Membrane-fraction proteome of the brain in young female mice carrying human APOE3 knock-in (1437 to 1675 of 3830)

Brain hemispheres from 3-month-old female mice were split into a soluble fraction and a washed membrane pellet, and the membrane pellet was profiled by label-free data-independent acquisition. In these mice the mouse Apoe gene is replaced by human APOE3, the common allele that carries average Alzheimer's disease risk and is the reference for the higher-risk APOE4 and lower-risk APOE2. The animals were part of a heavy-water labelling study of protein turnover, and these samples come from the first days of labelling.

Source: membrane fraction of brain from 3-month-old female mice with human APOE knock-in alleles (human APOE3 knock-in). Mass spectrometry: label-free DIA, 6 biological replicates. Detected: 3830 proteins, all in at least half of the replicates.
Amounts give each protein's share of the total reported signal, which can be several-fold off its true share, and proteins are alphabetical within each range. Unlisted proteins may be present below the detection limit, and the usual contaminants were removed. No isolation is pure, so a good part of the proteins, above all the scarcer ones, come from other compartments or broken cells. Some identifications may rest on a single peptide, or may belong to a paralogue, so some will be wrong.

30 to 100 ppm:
• Aars1 (Alanine--tRNA ligase, cytoplasmic) [Q8BGQ7]
• Abcg2 (Broad substrate specificity ATP-binding cassette transporter ABCG2) [Q7TMS5]
• Abhd6 (Monoacylglycerol lipase ABHD6) [Q8R2Y0]
• Abr (Active breakpoint cluster region-related protein) [Q5SSL4]
• Acot11 (Acyl-coenzyme A thioesterase 11) [Q8VHQ9]
• Acot2 (Acyl-coenzyme A thioesterase 2, mitochondrial) [Q9QYR9]
• Adam11 (Disintegrin and metalloproteinase domain-containing protein 11) [Q9R1V4]
• Afdn (Afadin) [Q9QZQ1]
• Agap2 (Arf-GAP with GTPase, ANK repeat and PH domain-containing protein 2) [Q3UHD9]
• Ak3 (GTP:AMP phosphotransferase AK3, mitochondrial) [Q9WTP7]
• Akr1a1 (Aldo-keto reductase family 1 member A1) [Q9JII6]
• Akr1b1 (Aldo-keto reductase family 1 member B1) [P45376]
• Aldh18a1 (Delta-1-pyrroline-5-carboxylate synthase) [Q9Z110]
• Aldh1a1 (Aldehyde dehydrogenase 1A1) [P24549]
• Aldh4a1 (Delta-1-pyrroline-5-carboxylate dehydrogenase, mitochondrial) [Q8CHT0]
• Aldh7a1 (Alpha-aminoadipic semialdehyde dehydrogenase) [Q9DBF1]
• Ap1g1 (AP-1 complex subunit gamma-1) [P22892]
• Ap1m1 (AP-1 complex subunit mu-1) [P35585]
• Ap3d1 (AP-3 complex subunit delta-1) [O54774]
• Ap3m2 (AP-3 complex subunit mu-2) [Q8R2R9]
• Arfgap2 (ADP-ribosylation factor GTPase-activating protein 2) [Q99K28]
• Arfgef2 (Brefeldin A-inhibited guanine nucleotide-exchange protein 2) [A2A5R2]
• Arhgap26 (Rho GTPase-activating protein 26) [Q6ZQ82]
• Arhgef4 (Rho guanine nucleotide exchange factor 4) [Q7TNR9]
• Arl15 (ADP-ribosylation factor-like protein 15) [Q8BGR6]
• Aspa (Aspartoacylase) [Q8R3P0]
• Atl2 (Atlastin-2) [Q6PA06]
• Atp1a4 (Sodium/potassium-transporting ATPase subunit alpha-4) [Q9WV27]
• Atp6ap2 (Renin receptor) [Q9CYN9]
• Ca8 (Carbonic anhydrase-related protein) [P28651]
• Cacna2d3 (Voltage-dependent calcium channel subunit alpha-2/delta-3) [Q9Z1L5]
• Capns1 (Calpain small subunit 1) [O88456]
• Cavin1 (Caveolae-associated protein 1) [O54724]
• Cdc37 (Hsp90 co-chaperone Cdc37) [Q61081]
• Cdc42ep1 (Cdc42 effector protein 1) [Q91W92]
• Chmp6 (Charged multivesicular body protein 6) [P0C0A3]
• Cisd2 (CDGSH iron-sulfur domain-containing protein 2) [Q9CQB5]
• Ckm (Creatine kinase M-type) [P07310]
• Clip2 (CAP-Gly domain-containing linker protein 2) [Q9Z0H8]
• Cltb (Clathrin light chain B) [Q6IRU5]
• Clvs1 (Clavesin-1) [Q9D4C9]
• Cnih4 (Protein cornichon homolog 4) [Q9CX13]
• Cnksr2 (Connector enhancer of kinase suppressor of ras 2) [Q80YA9]
• Cnr1 (Cannabinoid receptor 1) [P47746]
• Copa (Coatomer subunit alpha) [Q8CIE6]
• Cops6 (COP9 signalosome complex subunit 6) [O88545]
• Coro2a (Coronin-2A) [Q8C0P5]
• Cotl1 (Coactosin-like protein) [Q9CQI6]
• Cpne1 (Copine-1) [Q8C166]
• Cpne9 (Copine-9) [Q1RLL3]
• Ctnnd1 (Catenin delta-1) [P30999]
• Cyld (Ubiquitin carboxyl-terminal hydrolase CYLD) [Q80TQ2]
• Dagla (Diacylglycerol lipase-alpha) [Q6WQJ1]
• Dclk2 (Serine/threonine-protein kinase DCLK2) [Q6PGN3]
• Dgke (Diacylglycerol kinase epsilon) [Q9R1C6]
• Dgki (Diacylglycerol kinase iota) [D3YWQ0]
• Dgkz (Diacylglycerol kinase zeta) [Q80UP3]
• Dhodh (Dihydroorotate dehydrogenase (quinone), mitochondrial) [O35435]
• Dhrs7b (Dehydrogenase/reductase SDR family member 7B) [Q99J47]
• Dhx15 (ATP-dependent RNA helicase DHX15) [O35286]
• Dlgap4 (Disks large-associated protein 4) [B1AZP2]
• Eif4a1 (Eukaryotic initiation factor 4A-I) [P60843]
• Eif4b (Eukaryotic translation initiation factor 4B) [Q8BGD9]
• Eipr1 (EARP and GARP complex-interacting protein 1) [Q8K0G5]
• Elfn2 (Protein phosphatase 1 regulatory subunit 29) [Q68FM6]
• Elob (Elongin-B) [P62869]
• Eloc (Elongin-C) [P83940]
• Emc3 (ER membrane protein complex subunit 3) [Q99KI3]
• Emc7 (Endoplasmic reticulum membrane protein complex subunit 7) [Q9EP72]
• Entpd2 (Ectonucleoside triphosphate diphosphohydrolase 2) [O55026]
• Ephx1 (Epoxide hydrolase 1) [Q9D379]
• Epn2 (Epsin-2) [Q8CHU3]
• Erc1 (ELKS/Rab6-interacting/CAST family member 1) [Q99MI1]
• Etf1 (Eukaryotic peptide chain release factor subunit 1) [Q8BWY3]
• Fabp5 (Fatty acid-binding protein 5) [Q05816]
• Fam171b (Protein FAM171B) [Q14CH0]
• Farsb (Phenylalanine--tRNA ligase beta subunit) [Q9WUA2]
• Fsd1 (Fibronectin type III and SPRY domain-containing protein 1) [Q7TPM6]
• Fundc1 (FUN14 domain-containing protein 1) [Q9DB70]
• Gak (Cyclin-G-associated kinase) [Q99KY4]
• Gng7 (Guanine nucleotide-binding protein G(I)/G(S)/G(O) subunit gamma-7) [Q61016]
• Gpr37 (Prosaposin receptor GPR37) [Q9QY42]
• Gprc5b (G-protein coupled receptor family C group 5 member B) [Q923Z0]
• Gps1 (COP9 signalosome complex subunit 1) [Q99LD4]
• Gpx1 (Glutathione peroxidase 1) [P11352]
• Gria4 (Glutamate receptor 4) [Q9Z2W8]
• Grin2a (Glutamate receptor ionotropic, NMDA 2A) [P35436]
• Grk2 (Beta-adrenergic receptor kinase 1) [Q99MK8]
• Grm7 (Metabotropic glutamate receptor 7) [Q68ED2]
• Grpel1 (GrpE protein homolog 1, mitochondrial) [Q99LP6]
• Gucy1b1 (Guanylate cyclase soluble subunit beta-1) [O54865]
• Hars2 (Histidine--tRNA ligase, mitochondrial) [Q99KK9]
• Hdhd2 (Haloacid dehalogenase-like hydrolase domain-containing protein 2) [Q3UGR5]
• Hexb (Beta-hexosaminidase subunit beta) [P20060]
• Hmgb1 (High mobility group protein B1) [P63158]
• Hmgcl (Hydroxymethylglutaryl-CoA lyase, mitochondrial) [P38060]
• Hsdl1 (Inactive hydroxysteroid dehydrogenase-like protein 1) [Q8BTX9]
• Hycc2 (Hyccin 2) [Q8C729]
• Inpp4a (Inositol polyphosphate-4-phosphatase type I A) [Q9EPW0]
• Ipo7 (Importin-7) [Q9EPL8]
• Itsn1 (Intersectin-1) [Q9Z0R4]
• Jam3 (Junctional adhesion molecule C) [Q9D8B7]
• Kcna6 (Potassium voltage-gated channel subfamily A member 6) [Q61923]
• Kcnd2 (A-type voltage-gated potassium channel KCND2) [Q9Z0V2]
• Kdsr (3-ketodihydrosphingosine reductase) [Q6GV12]
• Kiaa1549 (UPF0606 protein KIAA1549) [Q68FD9]
• Klc1 (Kinesin light chain 1) [O88447]
• Krt18 (Keratin, type I cytoskeletal 18) [P05784]
• Lama5 (Laminin subunit alpha-5) [Q61001]
• Llgl1 (Lethal(2) giant larvae protein homolog 1) [Q80Y17]
• Lman2 (Vesicular integral-membrane protein VIP36) [Q9DBH5]
• Lnpk (Endoplasmic reticulum junction formation protein lunapark) [Q7TQ95]
• Lyn (Tyrosine-protein kinase Lyn) [P25911]
• Lypla1 (Acyl-protein thioesterase 1) [P97823]
• Madd (MAP kinase-activating death domain protein) [Q80U28]
• Magoh (Protein mago nashi homolog) [P61327]
• Map1s (Microtubule-associated protein 1S) [Q8C052]
• Mark3 (MAP/microtubule affinity-regulating kinase 3) [Q03141]
• Mcts1 (Malignant T-cell-amplified sequence 1) [Q9DB27]
• Me1 (NADP-dependent malic enzyme) [P06801]
• Me2 (NAD-dependent malic enzyme, mitochondrial) [Q99KE1]
• Me3 (NADP-dependent malic enzyme, mitochondrial) [Q8BMF3]
• Micu3 (Calcium uptake protein 3, mitochondrial) [Q9CTY5]
• Mlc1 (Membrane protein MLC1) [Q8VHK5]
• Mpp1 (55 kDa erythrocyte membrane protein) [P70290]
• Mrrf (Ribosome-recycling factor, mitochondrial) [Q9D6S7]
• Myh11 (Myosin-11) [O08638]
• Myo6 (Unconventional myosin-VI) [Q64331]
• Nap1l4 (Nucleosome assembly protein 1-like 4) [Q78ZA7]
• Naxe (NAD(P)H-hydrate epimerase) [Q8K4Z3]
• Ndel1 (Nuclear distribution protein nudE-like 1) [Q9ERR1]
• Ndufaf3 (NADH dehydrogenase [ubiquinone] 1 alpha subcomplex assembly factor 3) [Q9JKL4]
• Nectin1 (Nectin-1) [Q9JKF6]
• Nedd4l (E3 ubiquitin-protein ligase NEDD4-like) [Q8CFI0]
• Nfs1 (Cysteine desulfurase) [Q9Z1J3]
• Nid2 (Nidogen-2) [O88322]
• Nme2 (Nucleoside diphosphate kinase B) [Q01768]
• Nptxr (Neuronal pentraxin receptor) [Q99J85]
• Nsfl1c (NSFL1 cofactor p47) [Q9CZ44]
• Nudt21 (Cleavage and polyadenylation specificity factor subunit 5) [Q9CQF3]
• Nup133 (Nuclear pore complex protein Nup133) [Q8R0G9]
• Olfm2 (Noelin-2) [Q8BM13]
• Pak1 (Serine/threonine-protein kinase PAK 1) [O88643]
• Pakap (PALM2-AKAP2 fusion protein) [O54931]
• Pcbp3 (Poly(rC)-binding protein 3) [P57722]
• Pdcd6ip (Programmed cell death 6-interacting protein) [Q9WU78]
• Pde10a (cAMP and cAMP-inhibited cGMP 3',5'-cyclic phosphodiesterase 10A) [Q8CA95]
• Pde1a (Dual specificity calcium/calmodulin-dependent 3',5'-cyclic nucleotide phosphodiesterase 1A) [Q61481]
• Pdia4 (Protein disulfide-isomerase A4) [P08003]
• Pgm2l1 (Glucose 1,6-bisphosphate synthase) [Q8CAA7]
• Pgrmc2 (Membrane-associated progesterone receptor component 2) [Q80UU9]
• Picalm (Phosphatidylinositol-binding clathrin assembly protein) [Q7M6Y3]
• Pitpnm2 (Membrane-associated phosphatidylinositol transfer protein 2) [Q6ZPQ6]
• Pnpla8 (Calcium-independent phospholipase A2-gamma) [Q8K1N1]
• Ppfia2 (Liprin-alpha-2) [Q8BSS9]
• Ppme1 (Protein phosphatase methylesterase 1) [Q8BVQ5]
• Ppp1cc (Serine/threonine-protein phosphatase PP1-gamma catalytic subunit) [P63087]
• Ppp1r1b (Protein phosphatase 1 regulatory subunit 1B) [Q60829]
• Preb (Guanine nucleotide-exchange factor SEC12) [Q9WUQ2]
• Prpf8 (Pre-mRNA-processing-splicing factor 8) [Q99PV0]
• Prph (Peripherin) [P15331]
• Prr7 (Proline-rich protein 7) [Q3V0I2]
• Psma4 (Proteasome subunit alpha type-4) [Q9R1P0]
• Psmb4 (Proteasome subunit beta type-4) [P99026]
• Ptpa (Serine/threonine-protein phosphatase 2A activator) [P58389]
• Pygm (Glycogen phosphorylase, muscle form) [Q9WUB3]
• Rab3gap2 (Rab3 GTPase-activating protein non-catalytic subunit) [Q8BMG7]
• Rab4b (Ras-related protein Rab-4B) [Q91ZR1]
• Rab5b (Ras-related protein Rab-5B) [P61021]
• Rapgef2 (Rap guanine nucleotide exchange factor 2) [Q8CHG7]
• Rasa3 (Ras GTPase-activating protein 3) [Q60790]
• Rasal1 (RasGAP-activating-like protein 1) [Q9Z268]
• Rbm39 (RNA-binding protein 39) [Q8VH51]
• Rimbp2 (RIMS-binding protein 2) [Q80U40]
• Rock2 (Rho-associated protein kinase 2) [P70336]
• Rpl3 (Large ribosomal subunit protein uL3) [P27659]
• Rpl39 (Large ribosomal subunit protein eL39) [P62892]
• Rps21 (Small ribosomal subunit protein eS21) [Q9CQR2]
• Rras (Ras-related protein R-Ras) [P10833]
• Ruvbl2 (RuvB-like 2) [Q9WTM5]
• Ryr2 (Ryanodine receptor 2) [E9Q401]
• Sarnp (SAP domain-containing ribonucleoprotein) [Q9D1J3]
• Sbf1 (Myotubularin-related protein 5) [Q6ZPE2]
• Scarb2 (Lysosome membrane protein 2) [O35114]
• Scrn1 (Secernin-1) [Q9CZC8]
• Sec31a (Protein transport protein Sec31A) [Q3UPL0]
• Sf1 (Splicing factor 1) [Q64213]
• Sh3bgrl3 (SH3 domain-binding glutamic acid-rich-like protein 3) [Q91VW3]
• Shmt2 (Serine hydroxymethyltransferase, mitochondrial) [Q9CZN7]
• Slc12a6 (Solute carrier family 12 member 6) [Q924N4]
• Slc25a25 (Mitochondrial adenyl nucleotide antiporter SLC25A25) [A2ASZ8]
• Slc25a27 (Mitochondrial uncoupling protein 4) [Q9D6D0]
• Slc25a42 (Mitochondrial coenzyme A transporter SLC25A42) [Q8R0Y8]
• Slc39a6 (Zinc transporter ZIP6) [Q8C145]
• Slc9a1 (Sodium/hydrogen exchanger 1) [Q61165]
• Snap23 (Synaptosomal-associated protein 23) [O09044]
• Snrnp200 (U5 small nuclear ribonucleoprotein 200 kDa helicase) [Q6P4T2]
• Snrpa (U1 small nuclear ribonucleoprotein A) [Q62189]
• Snrpa1 (U2 small nuclear ribonucleoprotein A') [P57784]
• Sntb1 (Beta-1-syntrophin) [Q99L88]
• Son (Protein SON) [Q9QX47]
• Ssr4 (Translocon-associated protein subunit delta) [Q62186]
• Stim1 (Stromal interaction molecule 1) [P70302]
• Stx16 (Syntaxin-16) [Q8BVI5]
• Stx4 (Syntaxin-4) [P70452]
• Surf4 (Surfeit locus protein 4) [Q64310]
• Svip (Small VCP/p97-interacting protein) [Q3UZP4]
• Tamm41 (Phosphatidate cytidylyltransferase, mitochondrial) [Q3TUH1]
• Tanc2 (Protein TANC2) [A2A690]
• Tbc1d10b (TBC1 domain family member 10B) [Q8BHL3]
• Tecpr1 (Tectonin beta-propeller repeat-containing protein 1) [Q80VP0]
• Tenm4 (Teneurin-4) [Q3UHK6]
• Tfam (Transcription factor A, mitochondrial) [P40630]
• Them6 (Protein THEM6) [Q80ZW2]
• Timm44 (Mitochondrial import inner membrane translocase subunit TIM44) [O35857]
• Tinagl1 (Tubulointerstitial nephritis antigen-like) [Q99JR5]
• Tjp1 (Tight junction protein 1) [P39447]
• Tjp2 (Tight junction protein 2) [Q9Z0U1]
• Tmem163 (Transmembrane protein 163) [Q8C996]
• Tmem256 (Transmembrane protein 256) [Q5F285]
• Tnpo1 (Transportin-1) [Q8BFY9]
• Tns1 (Tensin-1) [E9Q0S6]
• Tpd52l2 (Tumor protein D54) [Q9CYZ2]
• Tpp1 (Tripeptidyl-peptidase 1) [O89023]
• Tprg1l (Tumor protein p63-regulated gene 1-like protein) [Q9DBS2]
• Tpt1 (Translationally-controlled tumor protein) [P63028]
• Traf3 (TNF receptor-associated factor 3) [Q60803]
• Trap1 (Heat shock protein 75 kDa, mitochondrial) [Q9CQN1]
• Ube2m (NEDD8-conjugating enzyme Ubc12) [P61082]
• Ubqln1 (Ubiquilin-1) [Q8R317]
• Usp14 (Ubiquitin carboxyl-terminal hydrolase 14) [Q9JMA1]
• Vars1 (Valine--tRNA ligase) [Q9Z1Q9]
• Vat1l (Synaptic vesicle membrane protein VAT-1 homolog-like) [Q80TB8]
• Vps13a (Intermembrane lipid transfer protein VPS13A) [Q5H8C4]
• Vps29 (Vacuolar protein sorting-associated protein 29) [Q9QZ88]
• Vps51 (Vacuolar protein sorting-associated protein 51 homolog) [Q3UVL4]
• Vps52 (Vacuolar protein sorting-associated protein 52 homolog) [Q8C754]
• Yars1 (Tyrosine--tRNA ligase, cytoplasmic) [Q91WQ3]
• Ykt6 (Synaptobrevin homolog YKT6) [Q9CQW1]